Title: Effect of the TDO2/IDO1 inhibitor AT-0174 on attached human MDA-MB-453 breast cancer cell metabolites at 24 h

TDO2 and IDO1 are the two enzymes that open the kynurenine pathway by oxidizing tryptophan to N-formylkynurenine, which is then converted to kynurenine, a ligand of the aryl hydrocarbon receptor. AT-0174 is a tryptophan-mimetic inhibitor that blocks both enzymes. Attached MDA-MB-453 breast cancer cells grown with 13C-labelled tryptophan received 10 µM AT-0174 or DMSO for 24 hours, and cell extracts were measured by positive-mode LC-MS.

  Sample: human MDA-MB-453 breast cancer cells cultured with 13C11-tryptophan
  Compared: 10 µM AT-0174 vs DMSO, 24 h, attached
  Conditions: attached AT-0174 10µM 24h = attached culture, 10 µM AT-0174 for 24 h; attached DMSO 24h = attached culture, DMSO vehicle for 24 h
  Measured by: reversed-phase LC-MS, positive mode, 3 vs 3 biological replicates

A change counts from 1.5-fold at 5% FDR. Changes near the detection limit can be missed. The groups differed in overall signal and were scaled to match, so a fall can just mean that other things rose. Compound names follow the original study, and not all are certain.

Of 79 compounds tested, none was higher and 1 lower in “attached AT-0174 10µM 24h” than in “attached DMSO 24h”.

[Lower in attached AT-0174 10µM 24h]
{"molecule": "Kynurenine", "fold_change": "5.6×", "replicates_agreeing": "3/3", "q": 0.006}

Kynurenine, a downstream product of tryptophan oxidation, fell, which is the expected on-target effect of blocking TDO2 and IDO1. A lower dose of the same drug and the TDO2-selective inhibitor 680C91 push kynurenine in the same direction.